## Helicobacter pylori Homoserine dehydrogenase (hom)

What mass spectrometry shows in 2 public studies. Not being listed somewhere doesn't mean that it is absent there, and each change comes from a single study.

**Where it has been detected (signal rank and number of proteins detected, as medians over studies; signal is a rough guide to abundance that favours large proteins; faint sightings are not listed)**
- cultured cells — #370 of 1100 (2 studies, 360 to 380)

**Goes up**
- trypsin shaving vs no trypsin, 10 min, unfixed cells, in shaving supernatant of live Helicobacter pylori strain J99 cells: 17x (n=4)
- trypsin shaving vs no trypsin, 20 min, unfixed cells, in shaving supernatant of live Helicobacter pylori strain J99 cells: 11x (n=4)
- trypsin shaving vs no trypsin, 30 min, unfixed cells, in shaving supernatant of live Helicobacter pylori strain J99 cells: 26x (n=4)
- trypsin shaving vs no trypsin, 10 min, PFA-fixed cells, in shaving supernatant of live Helicobacter pylori strain J99 cells: 4x (n=4); this study has 2 more such comparisons